## Protein content of human COR-L24 small cell lung carcinoma cells (rows 1–386 of 8496)

COR-L24 is a small cell lung carcinoma line that grows as floating aggregates in serum-containing medium. Whole-cell lysates were digested, fractionated at high pH and measured by label-free mass spectrometry. The profiling was part of a platform chosen to cover many proteins whose unintended loss could cause drug toxicity, with off-target effects of protein degraders and RNA interference in mind.

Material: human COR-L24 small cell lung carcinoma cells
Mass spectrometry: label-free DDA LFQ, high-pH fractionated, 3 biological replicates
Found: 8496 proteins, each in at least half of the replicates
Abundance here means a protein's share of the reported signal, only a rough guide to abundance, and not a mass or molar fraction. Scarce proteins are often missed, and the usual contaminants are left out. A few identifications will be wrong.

Rank	Gene	Protein id	Name	Abundance (%)
1	ACTG1	P63261	Actin, cytoplasmic 2	1.6
2	TUBB4B	P68371	Tubulin beta-4B chain	1.5
3	H4C1	P62805	Histone H4	1.4
4	PKM	P14618	Pyruvate kinase PKM	1.4
5	EEF1A1	P68104	Elongation factor 1-alpha 1	0.87
6	HSP90AB1	P08238	Heat shock protein HSP 90-beta	0.82
7	PGK1	P00558	Phosphoglycerate kinase 1	0.66
8	HNRNPA2B1	P22626	Heterogeneous nuclear ribonucleoproteins A2/B1	0.63
9	H1-2	P16403	Histone H1.2	0.62
10	H2AC18/H2AC14/H2AC12/…	Q6FI13	Histone H2A type 2-A	0.57
11	H3-3A	P84243	Histone H3.3	0.52
12	TUBB2B	Q9BVA1	Tubulin beta-2B chain	0.5
13	DYNC1H1	Q14204	Cytoplasmic dynein 1 heavy chain 1	0.5
14	ENO1	P06733	Alpha-enolase	0.5
15	HSPD1	P10809	60 kDa heat shock protein, mitochondrial	0.47
16	TPI1	P60174	Triosephosphate isomerase	0.46
17	HNRNPA1/HNRNPA1L2	P09651	Heterogeneous nuclear ribonucleoprotein A1	0.43
18	HSP90B1	P14625	Endoplasmin	0.42
19	CAP1	Q01518	Adenylyl cyclase-associated protein 1	0.41
20	PPIA	P62937	Peptidyl-prolyl cis-trans isomerase A	0.41
21	CCT2	P78371	T-complex protein 1 subunit beta	0.39
22	HSPA8	P11142	Heat shock cognate 71 kDa protein	0.39
23	PRKDC	P78527	DNA-dependent protein kinase catalytic subunit	0.38
24	LDHA	P00338	L-lactate dehydrogenase A chain	0.38
25	YWHAE	P62258	14-3-3 protein epsilon	0.38
26	UBA1	P22314	Ubiquitin-like modifier-activating enzyme 1	0.37
27	HSP90AA1	P07900	Heat shock protein HSP 90-alpha	0.37
28	XRCC6	P12956	X-ray repair cross-complementing protein 6	0.36
29	DPYSL2	Q16555	Dihydropyrimidinase-related protein 2	0.34
30	CKB	P12277	Creatine kinase B-type	0.33
31	PRDX2	P32119	Peroxiredoxin-2	0.31
32	HNRNPA3	P51991	Heterogeneous nuclear ribonucleoprotein A3	0.31
33	VCP	P55072	Transitional endoplasmic reticulum ATPase	0.31
34	PHGDH	O43175	D-3-phosphoglycerate dehydrogenase	0.3
35	EEF2	P13639	Elongation factor 2	0.3
36	CLTC	Q00610	Clathrin heavy chain 1	0.3
37	ATP5F1B	P06576	ATP synthase F(1) complex subunit beta, mitochondrial	0.29
38	NASP	P49321	Nuclear autoantigenic sperm protein	0.29
39	CFL1	P23528	Cofilin-1	0.29
40	MYH9	P35579	Myosin-9	0.29
41	PTMA	P06454	Prothymosin alpha	0.29
42	PRDX1	Q06830	Peroxiredoxin-1	0.28
43	NME1	P15531	Nucleoside diphosphate kinase A	0.28
44	CSE1L	P55060	Exportin-2	0.28
45	HSPA5	P11021	Endoplasmic reticulum chaperone BiP	0.28
46	CCT3	P49368	T-complex protein 1 subunit gamma	0.28
47	LMNB1	P20700	Lamin-B1	0.28
48	CTPS1	P17812	CTP synthase 1	0.27
49	HNRNPK	P61978	Heterogeneous nuclear ribonucleoprotein K	0.26
50	P4HB	P07237	Protein disulfide-isomerase	0.25
51	ATP1A1	P05023	Sodium/potassium-transporting ATPase subunit alpha-1	0.25
52	FASN	P49327	Fatty acid synthase	0.23
53	MDH2	P40926	Malate dehydrogenase, mitochondrial	0.23
54	NCL	P19338	Nucleolin	0.23
55	GDI2	P50395	Rab GDP dissociation inhibitor beta	0.23
56	DPYSL5	Q9BPU6	Dihydropyrimidinase-related protein 5	0.22
57	RPN1	P04843	Dolichyl-diphosphooligosaccharide--protein glycosyltransferase subunit 1	0.22
58	ATP5F1A	P25705	ATP synthase F(1) complex subunit alpha, mitochondrial	0.22
59	ENO2	P09104	Gamma-enolase	0.21
60	PDIA3	P30101	Protein disulfide-isomerase A3	0.21
61	ATP2A2	P16615	Sarcoplasmic/endoplasmic reticulum calcium ATPase 2	0.21
62	PRXL2A	Q9BRX8	Peroxiredoxin-like 2A	0.2
63	CCT5	P48643	T-complex protein 1 subunit epsilon	0.2
64	NUMA1	Q14980	Nuclear mitotic apparatus protein 1	0.2
65	LDHB	P07195	L-lactate dehydrogenase B chain	0.2
66	PARP1	P09874	Poly [ADP-ribose] polymerase 1	0.2
67	SPTAN1	Q13813	Spectrin alpha chain, non-erythrocytic 1	0.2
68	TUBB	P07437	Tubulin beta chain	0.2
69	CAND1	Q86VP6	Cullin-associated NEDD8-dissociated protein 1	0.19
70	CCT8	P50990	T-complex protein 1 subunit theta	0.19
71	CALR	P27797	Calreticulin	0.19
72	FLNB	O75369	Filamin-B	0.19
73	HSPA1B/HSPA1A	P0DMV9	Heat shock 70 kDa protein 1B	0.19
74	ATIC	P31939	Bifunctional purine biosynthesis protein ATIC	0.18
75	ALDOA	P04075	Fructose-bisphosphate aldolase A	0.18
76	HNRNPU	Q00839	Heterogeneous nuclear ribonucleoprotein U	0.18
77	XRCC5	P13010	X-ray repair cross-complementing protein 5	0.18
78	HYOU1	Q9Y4L1	Hypoxia up-regulated protein 1	0.18
79	HSPA9	P38646	Stress-70 protein, mitochondrial	0.17
80	DHX9	Q08211	ATP-dependent RNA helicase A	0.17
81	ACAT2	Q9BWD1	Acetyl-CoA acetyltransferase, cytosolic	0.17
82	APEX1	P27695	DNA repair nuclease/redox regulator APEX1	0.17
83	SFPQ	P23246	Splicing factor, proline- and glutamine-rich	0.17
84	ACTN4	O43707	Alpha-actinin-4	0.17
85	CCT6A	P40227	T-complex protein 1 subunit zeta	0.17
86	YARS1	P54577	Tyrosine--tRNA ligase, cytoplasmic	0.16
87	SYNE2	Q8WXH0	Nesprin-2	0.16
88	STMN1	P16949	Stathmin	0.16
89	TCP1	P17987	T-complex protein 1 subunit alpha	0.16
90	ILF2	Q12905	Interleukin enhancer-binding factor 2	0.16
91	CCT4	P50991	T-complex protein 1 subunit delta	0.16
92	ACLY	P53396	ATP-citrate synthase	0.16
93	HSPE1	P61604	10 kDa heat shock protein, mitochondrial	0.16
94	MYH10	P35580	Myosin-10	0.16
95	KPNB1	Q14974	Importin subunit beta-1	0.16
96	MTHFD1	P11586	C-1-tetrahydrofolate synthase, cytoplasmic	0.15
97	CALM3/CALM2/CALM1	P0DP25	Calmodulin-3	0.15
98	GAPDH	P04406	Glyceraldehyde-3-phosphate dehydrogenase	0.15
99	RPS13	P62277	Small ribosomal subunit protein uS15	0.15
100	RPLP0/RPLP0P6	P05388	Large ribosomal subunit protein uL10	0.15
101	PGAM1	P18669	Phosphoglycerate mutase 1	0.15
102	PDIA6	Q15084	Protein disulfide-isomerase A6	0.15
103	RPSA	P08865	Small ribosomal subunit protein uS2	0.14
104	EIF4A1	P60842	Eukaryotic initiation factor 4A-I	0.14
105	SNRNP200	O75643	U5 small nuclear ribonucleoprotein 200 kDa helicase	0.14
106	EZR	P15311	Ezrin	0.14
107	SYNCRIP	O60506	Heterogeneous nuclear ribonucleoprotein Q	0.14
108	MIF	P14174	Macrophage migration inhibitory factor	0.14
109	YWHAZ	P63104	14-3-3 protein zeta/delta	0.14
110	CCT7	Q99832	T-complex protein 1 subunit eta	0.14
111	PDIA4	P13667	Protein disulfide-isomerase A4	0.13
112	IDH2	P48735	Isocitrate dehydrogenase [NADP], mitochondrial	0.13
113	PRPF19	Q9UMS4	Pre-mRNA-processing factor 19	0.13
114	TFRC	P02786	Transferrin receptor protein 1	0.13
115	PPIB	P23284	Peptidyl-prolyl cis-trans isomerase B	0.13
116	IQGAP1	P46940	Ras GTPase-activating-like protein IQGAP1	0.13
117	NAP1L1	P55209	Nucleosome assembly protein 1-like 1	0.13
118	PFKP	Q01813	ATP-dependent 6-phosphofructokinase, platelet type	0.13
119	GPI	P06744	Glucose-6-phosphate isomerase	0.13
120	FLNA	P21333	Filamin-A	0.13
121	ANXA6	P08133	Annexin A6	0.13
122	RPS3	P23396	Small ribosomal subunit protein uS3	0.13
123	SPTBN1	Q01082	Spectrin beta chain, non-erythrocytic 1	0.13
124	STIP1	P31948	Stress-induced-phosphoprotein 1	0.13
125	GANAB	Q14697	Neutral alpha-glucosidase AB	0.13
126	RAB1B	Q9H0U4	Ras-related protein Rab-1B	0.13
127	GTF2I	P78347	General transcription factor II-I	0.13
128	TRIM28	Q13263	Transcription intermediary factor 1-beta	0.13
129	RPS9	P46781	Small ribosomal subunit protein uS4	0.12
130	HNRNPD	Q14103	Heterogeneous nuclear ribonucleoprotein D0	0.12
131	TMPO	P42166	Lamina-associated polypeptide 2, isoform alpha	0.12
132	TPD52	P55327	Tumor protein D52	0.12
133	SLC1A5	Q15758	Neutral amino acid transporter B(0)	0.12
134	ANXA5	P08758	Annexin A5	0.12
135	AHCY	P23526	Adenosylhomocysteinase	0.12
136	VIM	P08670	Vimentin	0.12
137	DDX39B	Q13838	Spliceosome RNA helicase DDX39B	0.12
138	GMPS	P49915	GMP synthase [glutamine-hydrolyzing]	0.12
139	LRRC59	Q96AG4	Leucine-rich repeat-containing protein 59	0.12
140	DDX5	P17844	Probable ATP-dependent RNA helicase DDX5	0.11
141	DPYSL3	Q14195	Dihydropyrimidinase-related protein 3	0.11
142	DNM1L	O00429	Dynamin-1-like protein	0.11
143	TPR	P12270	Nucleoprotein TPR	0.11
144	RPL4	P36578	Large ribosomal subunit protein uL4	0.11
145	BLTP3A	Q6BDS2	Bridge-like lipid transfer protein family member 3A	0.11
146	LRPPRC	P42704	Leucine-rich PPR motif-containing protein, mitochondrial	0.11
147	RAN	P62826	GTP-binding nuclear protein Ran	0.11
148	RAB7A	P51149	Ras-related protein Rab-7a	0.11
149	TPM4	P67936	Tropomyosin alpha-4 chain	0.11
150	SARS1	P49591	Serine--tRNA ligase, cytoplasmic	0.11
151	PFN1	P07737	Profilin-1	0.11
152	TLN1	Q9Y490	Talin-1	0.11
153	HSPA4	P34932	Heat shock 70 kDa protein 4	0.1
154	ILF3	Q12906	Interleukin enhancer-binding factor 3	0.1
155	RBBP4	Q09028	Histone-binding protein RBBP4	0.1
156	EEF1G	P26641	Elongation factor 1-gamma	0.1
157	AKR1A1	P14550	Aldo-keto reductase family 1 member A1	0.1
158	RPN2	P04844	Dolichyl-diphosphooligosaccharide--protein glycosyltransferase subunit 2	0.1
159	EIF5A/EIF5AL1	P63241	Eukaryotic translation initiation factor 5A-1	0.1
160	ACTBL2	Q562R1	Beta-actin-like protein 2	0.1
161	MCM7	P33993	DNA replication licensing factor MCM7	0.1
162	PRDX6	P30041	Peroxiredoxin-6	0.099
163	COPA	P53621	Coatomer subunit alpha	0.098
164	PTBP1	P26599	Polypyrimidine tract-binding protein 1	0.098
165	HNRNPM	P52272	Heterogeneous nuclear ribonucleoprotein M	0.098
166	NCAM1	P13591	Neural cell adhesion molecule 1	0.097
167	PHB1	P35232	Prohibitin 1	0.097
168	HK1	P19367	Hexokinase-1	0.096
169	PRPF8	Q6P2Q9	Pre-mRNA-processing-splicing factor 8	0.095
170	CAD	P27708	Multifunctional protein CAD	0.095
171	AP2B1	P63010	AP-2 complex subunit beta	0.094
172	GART	P22102	Trifunctional purine biosynthetic protein adenosine-3	0.094
173	MACROH2A1	O75367	Core histone macro-H2A.1	0.094
174	MCM6	Q14566	DNA replication licensing factor MCM6	0.093
175	NPEPPS	P55786	Puromycin-sensitive aminopeptidase	0.093
176	DDX1	Q92499	ATP-dependent RNA helicase DDX1	0.093
177	L1TD1	Q5T7N2	LINE-1 type transposase domain-containing protein 1	0.092
178	RPS28	P62857	Small ribosomal subunit protein eS28	0.092
179	MACF1	Q9UPN3	Microtubule-actin cross-linking factor 1, isoforms 1/2/3/4/5	0.092
180	HNRNPA0	Q13151	Heterogeneous nuclear ribonucleoprotein A0	0.091
181	GARS1	P41250	Glycine--tRNA ligase	0.091
182	MAP1B	P46821	Microtubule-associated protein 1B	0.091
183	LONP1	P36776	Lon protease homolog, mitochondrial	0.09
184	UBA2	Q9UBT2	SUMO-activating enzyme subunit 2	0.09
185	GCN1	Q92616	Stalled ribosome sensor GCN1	0.089
186	HSPB1	P04792	Heat shock protein beta-1	0.089
187	HNRNPF	P52597	Heterogeneous nuclear ribonucleoprotein F	0.089
188	TSN	Q15631	Translin	0.089
189	RPS7	P62081	Small ribosomal subunit protein eS7	0.089
190	MCM5	P33992	DNA replication licensing factor MCM5	0.089
191	PA2G4	Q9UQ80	Proliferation-associated protein 2G4	0.088
192	GNB1	P62873	Guanine nucleotide-binding protein G(I)/G(S)/G(T) subunit beta-1	0.087
193	MCM2	P49736	DNA replication licensing factor MCM2	0.087
194	MATR3	P43243	Matrin-3	0.086
195	PSMD11	O00231	26S proteasome non-ATPase regulatory subunit 11	0.086
196	PPP2R1A	P30153	Serine/threonine-protein phosphatase 2A 65 kDa regulatory subunit A alpha isoform	0.086
197	GDI1	P31150	Rab GDP dissociation inhibitor alpha	0.086
198	DHRS7	Q9Y394	Dehydrogenase/reductase SDR family member 7	0.086
199	GOLGB1	Q14789	Golgin subfamily B member 1	0.085
200	NME2	P22392	Nucleoside diphosphate kinase B	0.083
201	MDH1	P40925	Malate dehydrogenase, cytoplasmic	0.083
202	PTPRF	P10586	Receptor-type tyrosine-protein phosphatase F	0.083
203	SF3B1	O75533	Splicing factor 3B subunit 1	0.082
204	EFTUD2	Q15029	116 kDa U5 small nuclear ribonucleoprotein component	0.082
205	DARS1	P14868	Aspartate--tRNA ligase, cytoplasmic	0.082
206	RACK1	P63244	Small ribosomal subunit protein RACK1	0.082
207	NONO	Q15233	Non-POU domain-containing octamer-binding protein	0.081
208	MYH14	Q7Z406	Myosin-14	0.081
209	PEBP1	P30086	Phosphatidylethanolamine-binding protein 1	0.081
210	HINT1	P49773	Adenosine 5'-monophosphoramidase HINT1	0.081
211	HSPA6	P17066	Heat shock 70 kDa protein 6	0.081
212	PRDX5	P30044	Peroxiredoxin-5, mitochondrial	0.081
213	SHMT2	P34897	Serine hydroxymethyltransferase, mitochondrial	0.08
214	GOT1	P17174	Aspartate aminotransferase, cytoplasmic	0.08
215	GNAS	P63092	Guanine nucleotide-binding protein G(s) subunit alpha isoforms short	0.08
216	PSMA7	O14818	Proteasome subunit alpha type-7	0.08
217	EIF2S3	P41091	Eukaryotic translation initiation factor 2 subunit 3	0.08
218	EIF4A3	P38919	Eukaryotic initiation factor 4A-III	0.08
219	MCM3	P25205	DNA replication licensing factor MCM3	0.08
220	HNRNPH1	P31943	Heterogeneous nuclear ribonucleoprotein H	0.08
221	VDAC2	P45880	Non-selective voltage-gated ion channel VDAC2	0.079
222	EPHX1	P07099	Epoxide hydrolase 1	0.079
223	RPS11	P62280	Small ribosomal subunit protein uS17	0.079
224	CCAR2	Q8N163	Cell cycle and apoptosis regulator protein 2	0.078
225	RCN1	Q15293	Reticulocalbin-1	0.078
226	SMC3	Q9UQE7	Structural maintenance of chromosomes protein 3	0.078
227	FARSB	Q9NSD9	Phenylalanine--tRNA ligase beta subunit	0.078
228	RALY	Q9UKM9	RNA-binding protein Raly	0.078
229	MCM4	P33991	DNA replication licensing factor MCM4	0.077
230	CS	O75390	Citrate synthase, mitochondrial	0.077
231	PREP	P48147	Prolyl endopeptidase	0.076
232	MSH2	P43246	DNA mismatch repair protein Msh2	0.076
233	EIF3A	Q14152	Eukaryotic translation initiation factor 3 subunit A	0.076
234	PCNA	P12004	Proliferating cell nuclear antigen	0.075
235	COPB1	P53618	Coatomer subunit beta	0.075
236	HUWE1	Q7Z6Z7	E3 ubiquitin-protein ligase HUWE1	0.074
237	FEN1	P39748	Flap endonuclease 1	0.074
238	AKR1B1	P15121	Aldo-keto reductase family 1 member B1	0.073
239	RPL10A	P62906	Large ribosomal subunit protein uL1	0.073
240	UCHL1	P09936	Ubiquitin carboxyl-terminal hydrolase isozyme L1	0.072
241	ACTN1	P12814	Alpha-actinin-1	0.072
242	SND1	Q7KZF4	Staphylococcal nuclease domain-containing protein 1	0.072
243	RPL8	P62917	Large ribosomal subunit protein uL2	0.072
244	RUVBL2	Q9Y230	RuvB-like 2	0.072
245	DCTN2	Q13561	Dynactin subunit 2	0.072
246	CACYBP	Q9HB71	Calcyclin-binding protein	0.072
247	RPL6	Q02878	Large ribosomal subunit protein eL6	0.072
248	ATP6V1A	P38606	V-type proton ATPase catalytic subunit A	0.071
249	RPL18	Q07020	Large ribosomal subunit protein eL18	0.071
250	XPO1	O14980	Exportin-1	0.071
251	CRMP1	Q14194	Dihydropyrimidinase-related protein 1	0.071
252	ACO2	Q99798	Aconitate hydratase, mitochondrial	0.07
253	KIF5B	P33176	Kinesin-1 heavy chain	0.07
254	RPS16	P62249	Small ribosomal subunit protein uS9	0.07
255	PCBP2	Q15366	Poly(rC)-binding protein 2	0.069
256	H1-0	P07305	Histone H1.0	0.069
257	RAB11B	Q15907	Ras-related protein Rab-11B	0.069
258	HNRNPC	P07910	Heterogeneous nuclear ribonucleoproteins C1/C2	0.069
259	IPO7	O95373	Importin-7	0.069
260	CKAP4	Q07065	Cytoskeleton-associated protein 4	0.068
261	PCP4	P48539	Calmodulin regulator protein PCP4	0.068
262	C1QBP	Q07021	Complement component 1 Q subcomponent-binding protein, mitochondrial	0.068
263	DDX17	Q92841	Probable ATP-dependent RNA helicase DDX17	0.068
264	CRABP1	P29762	Cellular retinoic acid-binding protein 1	0.068
265	DPP3	Q9NY33	Dipeptidyl peptidase 3	0.067
266	GNB2	P62879	Guanine nucleotide-binding protein G(I)/G(S)/G(T) subunit beta-2	0.067
267	TKT	P29401	Transketolase	0.066
268	ESYT1	Q9BSJ8	Extended synaptotagmin-1	0.066
269	G6PD	P11413	Glucose-6-phosphate 1-dehydrogenase	0.066
270	RANBP1	P43487	Ran-specific GTPase-activating protein	0.066
271	CALCOCO2	Q13137	Calcium-binding and coiled-coil domain-containing protein 2	0.066
272	CTNNA1	P35221	Catenin alpha-1	0.065
273	RAB6A	P20340	Ras-related protein Rab-6A	0.065
274	CANX	P27824	Calnexin	0.065
275	HMGB1/HMGB1P1	P09429	High mobility group protein B1	0.065
276	SMC1A	Q14683	Structural maintenance of chromosomes protein 1A	0.064
277	HMGCS1	Q01581	Hydroxymethylglutaryl-CoA synthase, cytoplasmic	0.064
278	EPRS1	P07814	Bifunctional glutamate/proline--tRNA ligase	0.064
279	SLC25A6	P12236	ADP/ATP translocase 3	0.064
280	CKAP5	Q14008	Cytoskeleton-associated protein 5	0.064
281	PIR	O00625	Pirin	0.064
282	HNRNPR	O43390	Heterogeneous nuclear ribonucleoprotein R	0.064
283	NARS1	O43776	Asparagine--tRNA ligase, cytoplasmic	0.063
284	MACROH2A2	Q9P0M6	Core histone macro-H2A.2	0.063
285	RBMX	P38159	RNA-binding motif protein, X chromosome	0.063
286	SAFB2	Q14151	Scaffold attachment factor B2	0.063
287	DDB1	Q16531	DNA damage-binding protein 1	0.063
288	UPF1	Q92900	Regulator of nonsense transcripts 1	0.063
289	SF3A1	Q15459	Splicing factor 3A subunit 1	0.063
290	RUVBL1	Q9Y265	RuvB-like 1	0.062
291	HSPA2	P54652	Heat shock-related 70 kDa protein 2	0.062
292	AARS1	P49588	Alanine--tRNA ligase, cytoplasmic	0.062
293	PCBP1	Q15365	Poly(rC)-binding protein 1	0.062
294	TMEM59	Q9BXS4	Transmembrane protein 59	0.061
295	ACTR1A	P61163	Alpha-centractin	0.061
296	BANF1	O75531	Barrier-to-autointegration factor	0.061
297	SSB	P05455	Lupus La protein	0.061
298	RPS4X	P62701	Small ribosomal subunit protein eS4, X isoform	0.061
299	EEF1D	P29692	Elongation factor 1-delta	0.06
300	PSMD2	Q13200	26S proteasome non-ATPase regulatory subunit 2	0.06
301	SSRP1	Q08945	FACT complex subunit SSRP1	0.06
302	DCTN1	Q14203	Dynactin subunit 1	0.06
303	KTN1	Q86UP2	Kinectin	0.06
304	EEF1A2	Q05639	Elongation factor 1-alpha 2	0.06
305	HADHA	P40939	Trifunctional enzyme subunit alpha, mitochondrial	0.06
306	PCMT1	P22061	Protein-L-isoaspartate(D-aspartate) O-methyltransferase	0.059
307	PUF60	Q9UHX1	Poly(U)-binding-splicing factor PUF60	0.058
308	PHB2	Q99623	Prohibitin-2	0.058
309	TARS1	P26639	Threonine--tRNA ligase 1, cytoplasmic	0.058
310	PABPN1	Q86U42	Polyadenylate-binding protein 2	0.058
311	CYB5R3	P00387	NADH-cytochrome b5 reductase 3	0.058
312	PTMS	P20962	Parathymosin	0.058
313	INA	Q16352	Alpha-internexin	0.058
314	SUPT16H	Q9Y5B9	FACT complex subunit SPT16	0.057
315	SLC3A2	P08195	Amino acid transporter heavy chain SLC3A2	0.057
316	UGGT1	Q9NYU2	UDP-glucose:glycoprotein glucosyltransferase 1	0.057
317	WARS1	P23381	Tryptophan--tRNA ligase, cytoplasmic	0.057
318	CADM1	Q9BY67	Cell adhesion molecule 1	0.057
319	ATP1B1	P05026	Sodium/potassium-transporting ATPase subunit beta-1	0.057
320	API5	Q9BZZ5	Apoptosis inhibitor 5	0.057
321	MSH6	P52701	DNA mismatch repair protein Msh6	0.057
322	YWHAH	Q04917	14-3-3 protein eta	0.057
323	ARHGDIA	P52565	Rho GDP-dissociation inhibitor 1	0.057
324	HNRNPL	P14866	Heterogeneous nuclear ribonucleoprotein L	0.056
325	DEK	P35659	Protein DEK	0.056
326	NPM1	P06748	Nucleophosmin	0.056
327	PABPC1	P11940	Polyadenylate-binding protein 1	0.056
328	RPL14	P50914	Large ribosomal subunit protein eL14	0.056
329	VCL	P18206	Vinculin	0.056
330	NT5DC3	Q86UY8	5'-nucleotidase domain-containing protein 3	0.056
331	MYL12A/MYL12B	P19105	Myosin regulatory light chain 12A	0.056
332	HNRNPUL1	Q9BUJ2	Heterogeneous nuclear ribonucleoprotein U-like protein 1	0.055
333	EIF3C/EIF3CL	Q99613	Eukaryotic translation initiation factor 3 subunit C	0.055
334	TUFM	P49411	Elongation factor Tu, mitochondrial	0.055
335	PRKCSH	P14314	Glucosidase 2 subunit beta	0.055
336	OTUB1	Q96FW1	Ubiquitin thioesterase OTUB1	0.054
337	UBR4	Q5T4S7	E3 ubiquitin-protein ligase UBR4	0.054
338	SF3B3	Q15393	Splicing factor 3B subunit 3	0.054
339	TPM1	P09493	Tropomyosin alpha-1 chain	0.054
340	AKR1B10	O60218	Aldo-keto reductase family 1 member B10	0.054
341	PCK2	Q16822	Phosphoenolpyruvate carboxykinase [GTP], mitochondrial	0.054
342	FKBP4	Q02790	Peptidyl-prolyl cis-trans isomerase FKBP4	0.054
343	HPRT1	P00492	Hypoxanthine-guanine phosphoribosyltransferase	0.054
344	PSMD1	Q99460	26S proteasome non-ATPase regulatory subunit 1	0.053
345	HNRNPUL2	Q1KMD3	Heterogeneous nuclear ribonucleoprotein U-like protein 2	0.053
346	RPL10	P27635	Large ribosomal subunit protein uL16	0.053
347	PCM1	Q15154	Pericentriolar material 1 protein	0.053
348	RPA1	P27694	Replication protein A 70 kDa DNA-binding subunit	0.053
349	EIF5B	O60841	Eukaryotic translation initiation factor 5B	0.053
350	PSMA6	P60900	Proteasome subunit alpha type-6	0.053
351	MKI67	P46013	Proliferation marker protein Ki-67	0.052
352	XPOT	O43592	Exportin-T	0.052
353	PPP1CA	P62136	Serine/threonine-protein phosphatase PP1-alpha catalytic subunit	0.052
354	ANP32A	P39687	Acidic leucine-rich nuclear phosphoprotein 32 family member A	0.052
355	WDR1	O75083	WD repeat-containing protein 1	0.052
356	U2AF2	P26368	Splicing factor U2AF 65 kDa subunit	0.052
357	PSMC4	P43686	26S proteasome regulatory subunit 6B	0.051
358	USP5	P45974	Ubiquitin carboxyl-terminal hydrolase 5	0.051
359	ERP29	P30040	Endoplasmic reticulum resident protein 29	0.051
360	RTCB	Q9Y3I0	RNA-splicing ligase RtcB homolog	0.051
361	CBLB	Q13191	E3 ubiquitin-protein ligase CBL-B	0.051
362	UBE2L3	P68036	Ubiquitin-conjugating enzyme E2 L3	0.051
363	CRIP2	P52943	Cysteine-rich protein 2	0.051
364	SET/SETSIP	Q01105	Protein SET	0.051
365	COPG1	Q9Y678	Coatomer subunit gamma-1	0.05
366	MARS1	P56192	Methionine--tRNA ligase, cytoplasmic	0.05
367	SF3B2	Q13435	Splicing factor 3B subunit 2	0.05
368	RAP1B/RAP1BL	P61224	Ras-related protein Rap-1b	0.05
369	DNM2	P50570	Dynamin-2	0.05
370	TUBA4A	P68366	Tubulin alpha-4A chain	0.05
371	ST13/ST13P4/ST13P5	P50502	Hsc70-interacting protein	0.05
372	PSMC5	P62195	26S proteasome regulatory subunit 8	0.05
373	RPL13	P26373	Large ribosomal subunit protein eL13	0.05
374	PPA1	Q15181	Inorganic pyrophosphatase	0.05
375	NEO1	Q92859	Neogenin	0.049
376	RPS6	P62753	Small ribosomal subunit protein eS6	0.049
377	RPL11	P62913	Large ribosomal subunit protein uL5	0.049
378	PFKL	P17858	ATP-dependent 6-phosphofructokinase, liver type	0.049
379	HSPH1	Q92598	Heat shock protein 105 kDa	0.049
380	SRP14	P37108	Signal recognition particle 14 kDa protein	0.049
381	UBE2N/UBE2NL	P61088	Ubiquitin-conjugating enzyme E2 N	0.049
382	DAAM1	Q9Y4D1	Disheveled-associated activator of morphogenesis 1	0.048
383	ATP6V1B2	P21281	V-type proton ATPase subunit B, brain isoform	0.048
384	SERPINH1	P50454	Serpin H1	0.048
385	NOP56	O00567	Nucleolar protein 56	0.048
386	PSMC2	P35998	26S proteasome regulatory subunit 7	0.048

Alongside the usual actin, tubulin, histones and glycolytic enzymes, the neural-type proteins DPYSL2 and creatine kinase B rank among the most abundant, fitting the neuroendocrine character of small cell lung cancer. The serine synthesis enzyme PHGDH is also prominent.